Title: Protein abundance in untreated wild-type mouse kidney medullary cells [1-210 of 4210]

These are cultured epithelial cells derived from the mouse kidney medulla, grown without treatment and lysed whole in urea buffer. They serve as the wild-type reference for a study on how Bardet-Biedl syndrome proteins, which support trafficking into the primary cilium, shape cellular stress responses.

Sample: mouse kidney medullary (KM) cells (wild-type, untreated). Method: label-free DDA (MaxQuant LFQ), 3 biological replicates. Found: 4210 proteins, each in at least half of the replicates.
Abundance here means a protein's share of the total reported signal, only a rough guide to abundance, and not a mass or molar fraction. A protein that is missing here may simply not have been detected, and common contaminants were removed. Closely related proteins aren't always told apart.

* Actg1, Actin, cytoplasmic 2 [P63260] — 2.1%
* Ahnak, AHNAK nucleoprotein [E9Q616] — 2%
* Plec, Plectin [Q9QXS1] — 1.2%
* Myh9, Myosin-9 [Q8VDD5] — 1.1%
* Hsp90ab1, Heat shock protein HSP 90-beta [P11499] — 1%
* Hspa8, Heat shock cognate 71 kDa protein [P63017] — 1%
* Krt18, Keratin, type I cytoskeletal 18 [P05784] — 0.78%
* Anxa1, Annexin A1 [P10107] — 0.75%
* Eef1a1, Elongation factor 1-alpha 1 [P10126] — 0.72%
* Hspd1, 60 kDa heat shock protein, mitochondrial [P63038] — 0.69%
* Anxa2, Annexin A2 [P07356] — 0.68%
* Krt8, Keratin, type II cytoskeletal 8 [P11679] — 0.63%
* Hnrnpa2b1, Heterogeneous nuclear ribonucleoproteins A2/B1 [O88569] — 0.6%
* Ncl, Nucleolin [P09405] — 0.59%
* H2bc7/Hist1h2bp/H2bc3/…, Histone H2B type 1-F/J/L [P10853] — 0.59%
* Tubb4b/Tubb4a, Tubulin beta-4B chain [P68372] — 0.58%
* Flnb, Filamin-B [Q80X90] — 0.57%
* Hnrnpa1, Heterogeneous nuclear ribonucleoprotein A1 [P49312] — 0.54%
* Flna, Filamin-A [Q8BTM8] — 0.53%
* Mdh2, Malate dehydrogenase, mitochondrial [P08249] — 0.53%
* Lmna, Prelamin-A/C [P48678] — 0.52%
* Pdia3, Protein disulfide-isomerase A3 [P27773] — 0.51%
* Gapdh, Glyceraldehyde-3-phosphate dehydrogenase [P16858] — 0.51%
* Atp5f1a, ATP synthase F(1) complex subunit alpha, mitochondrial [Q03265] — 0.49%
* Hspa9, Stress-70 protein, mitochondrial [P38647] — 0.48%
* Hnrnpa3, Heterogeneous nuclear ribonucleoprotein A3 [Q8BG05] — 0.47%
* Npm1, Nucleophosmin [Q61937] — 0.46%
* H2ac12/H2aj/H2ac15/…, Histone H2A type 1-H [Q8CGP6] — 0.45%
* Hnrnpu, Heterogeneous nuclear ribonucleoprotein U [Q8VEK3] — 0.45%
* Tuba1a/Tuba3a, Tubulin alpha-1A chain [P68369] — 0.45%
* Tpm1, Tropomyosin 1, alpha [E9Q450] — 0.45%
* Eef2, Elongation factor 2 [P58252] — 0.44%
* Msn, Moesin [P26041] — 0.44%
* Atp5f1b, ATP synthase F(1) complex catalytic subunit beta, mitochondrial [P56480] — 0.41%
* Ddx5, Probable ATP-dependent RNA helicase DDX5 [Q61656] — 0.39%
* Cltc, Clathrin heavy chain 1 [Q68FD5] — 0.39%
* Eno1, Alpha-enolase [P17182] — 0.39%
* Hnrnpk, Heterogeneous nuclear ribonucleoprotein K [B2M1R6] — 0.37%
* Pkm, Pyruvate kinase PKM [P52480] — 0.37%
* Krt7, Keratin, type II cytoskeletal 7 [Q9DCV7] — 0.35%
* Rpl4, Large ribosomal subunit protein uL4 [Q9D8E6] — 0.34%
* Eif4a1, Eukaryotic initiation factor 4A-I [P60843] — 0.33%
* Vcp, Transitional endoplasmic reticulum ATPase [Q01853] — 0.33%
* Anxa6, Annexin [F8WIT2] — 0.31%
* Hsp90b1, Endoplasmin [P08113] — 0.31%
* Lgals1, Galectin-1 [P16045] — 0.31%
* Ywhaz, 14-3-3 protein zeta/delta [P63101] — 0.31%
* Rpl3, Large ribosomal subunit protein uL3 [P27659] — 0.31%
* Hsp90aa1, Heat shock protein HSP 90-alpha [P07901] — 0.3%
* Hspa5, Endoplasmic reticulum chaperone BiP [P20029] — 0.29%
* Hnrnpm, Heterogeneous nuclear ribonucleoprotein M [Q9D0E1] — 0.29%
* P4hb, Protein disulfide-isomerase [P09103] — 0.28%
* Sfpq, Splicing factor, proline- and glutamine-rich [Q8VIJ6] — 0.27%
* Ppia, Peptidyl-prolyl cis-trans isomerase A [P17742] — 0.26%
* Stip1, Stress-induced-phosphoprotein 1 [Q60864] — 0.26%
* Lmnb1, Lamin-B1 [P14733] — 0.26%
* Cfl1, Cofilin-1 [P18760] — 0.26%
* Hnrnpl, Heterogeneous nuclear ribonucleoprotein L [G5E924] — 0.25%
* Dhx9, ATP-dependent RNA helicase A [E9QNN1] — 0.25%
* Rack1, Small ribosomal subunit protein RACK1 [P68040] — 0.25%
* Hnrnpf, Heterogeneous nuclear ribonucleoprotein F [Q9Z2X1] — 0.25%
* Aldoa, Fructose-bisphosphate aldolase A [P05064] — 0.24%
* Calr, Calreticulin [P14211] — 0.24%
* Rpl7, Large ribosomal subunit protein uL30 [P14148] — 0.24%
* Actn4, Alpha-actinin-4 [P57780] — 0.24%
* H1-4, Histone H1.4 [P43274] — 0.24%
* Eif3a, Eukaryotic translation initiation factor 3 subunit A [P23116] — 0.24%
* Nono, Non-POU domain-containing octamer-binding protein [Q99K48] — 0.24%
* Ran, GTP-binding nuclear protein Ran [P62827] — 0.24%
* Hnrnpd, Heterogeneous nuclear ribonucleoprotein D0 [Q60668] — 0.23%
* Hspe1, 10 kDa heat shock protein, mitochondrial [Q64433] — 0.23%
* Tkt, Transketolase [P40142] — 0.23%
* Got2, Aspartate aminotransferase, mitochondrial [P05202] — 0.22%
* Rps4x, Small ribosomal subunit protein eS4 [P62702] — 0.22%
* Rps3, Small ribosomal subunit protein uS3 [P62908] — 0.22%
* Rps3a, Small ribosomal subunit protein eS1 [P97351] — 0.22%
* Eef1g, Elongation factor 1-gamma [Q9D8N0] — 0.21%
* Cald1, Caldesmon 1 [E9QA15] — 0.21%
* Mybbp1a, Myb-binding protein 1A [Q7TPV4] — 0.21%
* Rpl6, Large ribosomal subunit protein eL6 [P47911] — 0.2%
* Rpl7a, Large ribosomal subunit protein eL8 [P12970] — 0.2%
* Anxa3, Annexin A3 [O35639] — 0.2%
* Rps9, Small ribosomal subunit protein uS4 [Q6ZWN5] — 0.2%
* Rps8, Small ribosomal subunit protein eS8 [P62242] — 0.2%
* Pabpc1, Polyadenylate-binding protein 1 [P29341] — 0.19%
* Matr3, Matrin-3 [Q8K310] — 0.19%
* Rpl5, Large ribosomal subunit protein uL18 [P47962] — 0.19%
* Ptbp1, Polypyrimidine tract-binding protein 1 [P17225] — 0.19%
* Myof, Myoferlin [Q69ZN7] — 0.19%
* Ldha, L-lactate dehydrogenase A chain [P06151] — 0.19%
* Rplp0, Large ribosomal subunit protein uL10 [P14869] — 0.19%
* Ddx3x/D1Pas1, ATP-dependent RNA helicase DDX3X [Q62167] — 0.18%
* Rpsa, Small ribosomal subunit protein uS2 [P14206] — 0.18%
* Tpm3, Tropomyosin 3, gamma [Q8K0Z5] — 0.18%
* Pgk1, Phosphoglycerate kinase 1 [P09411] — 0.18%
* Ganab, Neutral alpha-glucosidase AB [Q8BHN3] — 0.18%
* Rpl8, Large ribosomal subunit protein uL2 [P62918] — 0.18%
* Hmgb1, High mobility group protein B1 [P63158] — 0.18%
* Cct2, T-complex protein 1 subunit beta [P80314] — 0.18%
* Rpl13, Large ribosomal subunit protein eL13 [P47963] — 0.18%
* Snd1, Staphylococcal nuclease domain-containing protein 1 [Q78PY7] — 0.18%
* Rps18, Small ribosomal subunit protein uS13 [P62270] — 0.18%
* Kpnb1, Importin subunit beta-1 [P70168] — 0.17%
* Rpl10/Rpl10l, Large ribosomal subunit protein uL16 [Q6ZWV3] — 0.17%
* Aco2, Aconitate hydratase, mitochondrial [Q99KI0] — 0.17%
* Hnrnpab, Heterogeneous nuclear ribonucleoprotein A/B [Q99020] — 0.17%
* Ezr, Ezrin [P26040] — 0.17%
* Rpl15, Large ribosomal subunit protein eL15 [Q9CZM2] — 0.17%
* Rps2, Small ribosomal subunit protein uS5 [P25444] — 0.17%
* Cct3, T-complex protein 1 subunit gamma [P80318] — 0.17%
* Rps7, Small ribosomal subunit protein eS7 [P62082] — 0.17%
* Serpinh1, Serpin H1 [P19324] — 0.17%
* Trim28, Transcription intermediary factor 1-beta [Q62318] — 0.17%
* S100a11, Protein S100-A11 [P50543] — 0.17%
* Slc25a5, ADP/ATP translocase 2 [P51881] — 0.17%
* Tpr, Nucleoprotein TPR [Q7M739] — 0.16%
* Cct8, T-complex protein 1 subunit theta [P42932] — 0.16%
* Khsrp, Far upstream element-binding protein 2 [Q3U0V1] — 0.16%
* Shmt2, Serine hydroxymethyltransferase, mitochondrial [Q9CZN7] — 0.16%
* Rpl18, Large ribosomal subunit protein eL18 [P35980] — 0.16%
* Sptbn1, Spectrin beta chain, non-erythrocytic 1 [Q62261] — 0.16%
* Ddx39a, ATP-dependent RNA helicase DDX39A [Q8VDW0] — 0.16%
* Rplp2, Large ribosomal subunit protein P2 [P99027] — 0.16%
* Vim, Vimentin [P20152] — 0.15%
* Aldh18a1, Delta-1-pyrroline-5-carboxylate synthase [Q9Z110] — 0.15%
* Sptan1, Spectrin alpha chain, non-erythrocytic 1 [P16546] — 0.15%
* Tpm4, Tropomyosin alpha-4 chain [Q6IRU2] — 0.15%
* Cct4, T-complex protein 1 subunit delta [P80315] — 0.15%
* Cct5, T-complex protein 1 subunit epsilon [P80316] — 0.15%
* Tcp1, T-complex protein 1 subunit alpha [P11983] — 0.15%
* Eprs1, Bifunctional glutamate/proline--tRNA ligase [Q8CGC7] — 0.15%
* Cct6a, T-complex protein 1 subunit zeta [P80317] — 0.15%
* Eif4a3, Eukaryotic initiation factor 4A-III [Q91VC3] — 0.15%
* Numa1, Nuclear mitotic apparatus protein 1 [E9Q7G0] — 0.15%
* Glud1, Glutamate dehydrogenase 1, mitochondrial [P26443] — 0.15%
* Prpf19, Pre-mRNA-processing factor 19 [Q99KP6] — 0.15%
* Rpl18a, Large ribosomal subunit protein eL20 [P62717] — 0.14%
* Cse1l, Exportin-2 [Q9ERK4] — 0.14%
* Srsf1, Serine/arginine-rich splicing factor 1 [Q6PDM2] — 0.14%
* Rps12, Small ribosomal subunit protein eS12 [P63323] — 0.14%
* Rpl27, Large ribosomal subunit protein eL27 [P61358] — 0.14%
* Rps6, Small ribosomal subunit protein eS6 [P62754] — 0.14%
* Snrnp200, U5 small nuclear ribonucleoprotein 200 kDa helicase [Q6P4T2] — 0.14%
* Fasn, Fatty acid synthase [P19096] — 0.13%
* Wdr1, WD repeat-containing protein 1 [O88342] — 0.13%
* Anxa5, Annexin A5 [P48036] — 0.13%
* Ybx1, Y-box-binding protein 1 [P62960] — 0.13%
* Tubb5, Tubulin beta-5 chain [P99024] — 0.13%
* Hadha, Trifunctional enzyme subunit alpha, mitochondrial [Q8BMS1] — 0.13%
* Dhx15, ATP-dependent RNA helicase DHX15 [O35286] — 0.13%
* Rps11, Small ribosomal subunit protein uS17 [P62281] — 0.13%
* Hnrnpul2, Heterogeneous nuclear ribonucleoprotein U-like protein 2 [Q00PI9] — 0.13%
* Nme2, Nucleoside diphosphate kinase B [Q01768] — 0.13%
* Srsf3, Serine/arginine-rich splicing factor 3 [P84104] — 0.13%
* Pdia4, Protein disulfide-isomerase A4 [P08003] — 0.13%
* Uba1, Ubiquitin-like modifier-activating enzyme 1 [Q02053] — 0.13%
* Rpl32, Large ribosomal subunit protein eL32 [P62911] — 0.13%
* Tufm, Elongation factor Tu, mitochondrial [Q8BFR5] — 0.13%
* Tpi1, Triosephosphate isomerase [P17751] — 0.13%
* Rbm3, RNA-binding protein 3 [O89086] — 0.13%
* Rpl12, Large ribosomal subunit protein uL11 [P35979] — 0.13%
* Phb1, Prohibitin 1 [P67778] — 0.13%
* Phgdh, D-3-phosphoglycerate dehydrogenase [Q61753] — 0.13%
* Eif4b, Eukaryotic translation initiation factor 4B [Q8BGD9] — 0.12%
* Prdx1, Peroxiredoxin-1 [P35700] — 0.12%
* Cs, Citrate synthase, mitochondrial [Q9CZU6] — 0.12%
* Hnrnph1, Heterogeneous nuclear ribonucleoprotein H [O35737] — 0.12%
* Ywhah, 14-3-3 protein eta [P68510] — 0.12%
* Rpl11, Large ribosomal subunit protein uL5 [Q9CXW4] — 0.12%
* Hnrnpa0, Heterogeneous nuclear ribonucleoprotein A0 [Q9CX86] — 0.12%
* Hspa4, Heat shock 70 kDa protein 4 [Q61316] — 0.12%
* Aldh2, Aldehyde dehydrogenase, mitochondrial [P47738] — 0.12%
* Cct7, T-complex protein 1 subunit eta [P80313] — 0.12%
* Pgam1, Phosphoglycerate mutase 1 [Q9DBJ1] — 0.12%
* Eef1d, Elongation factor 1-delta [P57776] — 0.12%
* Fbl, rRNA 2'-O-methyltransferase fibrillarin [P35550] — 0.12%
* Phb2, Prohibitin-2 [O35129] — 0.12%
* Myl6, Myosin light polypeptide 6 [Q60605] — 0.12%
* Rps19, Small ribosomal subunit protein eS19 [Q9CZX8] — 0.12%
* Tardbp, TAR DNA-binding protein 43 [Q921F2] — 0.12%
* Tagln2, Transgelin-2 [Q9WVA4] — 0.12%
* Iap, IgE-binding protein [P03975] — 0.12%
* Rpl26, Large ribosomal subunit protein uL24 [P61255] — 0.12%
* Serbp1, SERPINE1 mRNA-binding protein 1 [Q9CY58] — 0.12%
* Idh2, Isocitrate dehydrogenase [NADP], mitochondrial [P54071] — 0.12%
* Rps16, Small ribosomal subunit protein uS9 [P14131] — 0.12%
* Grpel1, GrpE protein homolog 1, mitochondrial [Q99LP6] — 0.11%
* Pdia6, Protein disulfide-isomerase A6 [Q922R8] — 0.11%
* Idh3a, Isocitrate dehydrogenase [NAD] subunit alpha, mitochondrial [Q9D6R2] — 0.11%
* Pcbp2, Poly(rC)-binding protein 2 [Q61990] — 0.11%
* Ywhae, 14-3-3 protein epsilon [P62259] — 0.11%
* S100a10, Protein S100-A10 [P08207] — 0.11%
* Eftud2, 116 kDa U5 small nuclear ribonucleoprotein component [O08810] — 0.11%
* Eif2s3x/Eif2s3y, Eukaryotic translation initiation factor 2 subunit 3, X-linked [Q9Z0N1] — 0.11%
* Pcna, Proliferating cell nuclear antigen [P17918] — 0.11%
* Atp1a1, Sodium/potassium-transporting ATPase subunit alpha-1 [Q8VDN2] — 0.11%
* Fkbp4, Peptidyl-prolyl cis-trans isomerase FKBP4 [P30416] — 0.11%
* Tln1, Talin-1 [P26039] — 0.11%
* Sf3b3, Splicing factor 3B subunit 3 [Q921M3] — 0.11%
* Set, Protein SET [Q9EQU5] — 0.11%
* Eif3b, Eukaryotic translation initiation factor 3 subunit B [Q8JZQ9] — 0.11%
* Myh10, Myosin-10 [Q61879] — 0.11%
* Rpl19, Large ribosomal subunit protein eL19 [P84099] — 0.11%
* Gsn, Gelsolin [P13020] — 0.11%
* Hyou1, Hypoxia up-regulated protein 1 [Q9JKR6] — 0.11%
* Ppp2r1a, Serine/threonine-protein phosphatase 2A 65 kDa regulatory subunit A alpha isoform [Q76MZ3] — 0.11%
* Vars1, Valine--tRNA ligase [Q9Z1Q9] — 0.11%
* Rpl17, Large ribosomal subunit protein uL22 [Q9CPR4] — 0.11%
* Hsph1, Heat shock protein 105 kDa [Q61699] — 0.11%
* Rpl23a, Large ribosomal subunit protein uL23 [P62751] — 0.11%

Cytoskeletal proteins (actin, plectin, non-muscle myosin-9, filamins) and chaperones lead the list. Keratins 8, 18 and 7 rank high, as expected for a simple kidney epithelium.